AIR12 (Auxin-induced in root cultures protein 12) in Arabidopsis thaliana [Q94BT2]

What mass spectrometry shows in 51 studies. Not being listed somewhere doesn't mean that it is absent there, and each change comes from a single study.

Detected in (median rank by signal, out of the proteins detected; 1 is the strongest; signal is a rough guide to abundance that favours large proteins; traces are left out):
  root [no. 330 of 6600 (5 studies, 140 to 710)]
  shoot [no. 520 of 6000 (3 studies, 400 to 1700)]
  dry seed [no. 400 of 2800 (1 study)]
  seed [no. 660 of 4600 (2 studies, 630 to 680)]
  rosette [no. 620 of 3100 (4 studies, 500 to 800)]
  seedling [no. 1200 of 4800 (12 studies, middle half 1100 to 1900)]
  leaf [no. 900 of 2700 (12 studies, middle half 540 to 1100)]
  whole plant [no. 1300 of 4800 (4 studies, 480 to 1900)]
  seedling (Arabidopsis thaliana with Actinacidiphila bryophytorum) [no. 940 of 2400 (1 study)]
  seedling (Arabidopsis thaliana with Actinacidiphila cocklensis) [no. 980 of 2400 (1 study)]
  embryo [no. 950 of 1900 (1 study)]
  leaf epidermis [no. 1400 of 3700 (1 study)]
  leaf epidermis (Arabidopsis thaliana with Fusarium graminearum) [no. 1600 of 3600 (1 study)]

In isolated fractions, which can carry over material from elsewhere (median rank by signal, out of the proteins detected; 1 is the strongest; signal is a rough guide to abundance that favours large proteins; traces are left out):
  leaf apoplast, apoplastic fluid (Arabidopsis thaliana with Albugo laibachii) [no. 73 of 2000 (1 study)]
  leaf apoplast, apoplastic fluid (Arabidopsis thaliana with Albugo candida) [no. 100 of 2000 (1 study)]
  cultured cells, clathrin-coated vesicles [no. 170 of 3400 (1 study)]
  leaf apoplast, apoplastic fluid [no. 140 of 1800 (1 study)]
  seedling-fungus co-culture, culture medium (Arabidopsis thaliana with Trichoderma harzianum) [no. 100 of 560 (1 study)]
  seed, monosomes [no. 400 of 6300 (1 study)]
  root, plasma membrane [no. 540 of 4800 (1 study)]
  rosette, apoplast [no. 220 of 820 (1 study)]
  pollen, mitochondria [no. 260 of 880 (1 study)]
  leaf, membranes [no. 430 of 2000 (2 studies, 260 to 590)]
  leaf, apoplastic fluid [no. 360 of 1300 (1 study)]
  seed, polysomes [no. 880 of 6400 (1 study)]

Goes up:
  snap33-1 mutant vs wild type [12-day-old Arabidopsis thaliana seedlings]: 1.8x (n=3)
  carbon starvation vs control with carbon [Arabidopsis thaliana Col-0 plants]: 2.1x (n=4)
  nitrogen starvation vs control with nitrogen [Arabidopsis thaliana Col-0 plants]: 3.1x (n=4)
  nitrogen starvation vs control with nitrogen, in atg5 knockout [Arabidopsis thaliana plants]: 2.5x (n=4)
  nitrogen starvation vs control with nitrogen, in atg7 knockout [Arabidopsis thaliana plants]: 3.5x (n=4)
  nitrogen starvation vs control with nitrogen, in atg8 nine-gene mutant [Arabidopsis thaliana plants]: 3.6x (n=4)

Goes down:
  gun1-101 clpc1 double mutant (20 days) vs wild type (11 days) [seedlings of Arabidopsis thaliana Col-0]: 1.9x (n=3)